**Canis lupus SRSF3 (Serine and arginine rich splicing factor 3)**

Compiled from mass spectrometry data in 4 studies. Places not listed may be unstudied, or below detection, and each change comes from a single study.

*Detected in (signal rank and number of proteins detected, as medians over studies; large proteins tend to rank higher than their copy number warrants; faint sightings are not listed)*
• endothelial colony-forming cells: rank 270 of 7200 (1 study)
• mammary tumor: rank 410 of 2000 (1 study)

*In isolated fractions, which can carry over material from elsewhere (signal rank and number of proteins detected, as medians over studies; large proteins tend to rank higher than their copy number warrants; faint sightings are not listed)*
• dog uterine stromal cells, extracellular vesicles: rank 240 of 2200 (1 study)
• jejunum, mucus: rank 340 of 3500 (1 study)
• duodenum, mucus: rank 390 of 3300 (1 study)
• ileum, mucus: rank 390 of 3100 (1 study)
• distal colon, mucus: rank 480 of 3600 (1 study)
• proximal colon, mucus: rank 500 of 3200 (1 study)
• cecum, mucus: rank 480 of 2700 (1 study)